# Maltase A6 (APZ42_026383), Daphnia magna [A0A0P5TEG3]

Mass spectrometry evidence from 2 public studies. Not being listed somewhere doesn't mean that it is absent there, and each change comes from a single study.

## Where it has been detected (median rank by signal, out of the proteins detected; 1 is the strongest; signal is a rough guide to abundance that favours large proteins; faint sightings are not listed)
- gut	no. 230 of 5000 (1 study)
- whole body	no. 370 of 4400 (1 study)
- whole organism	no. 290 of 2300 (1 study)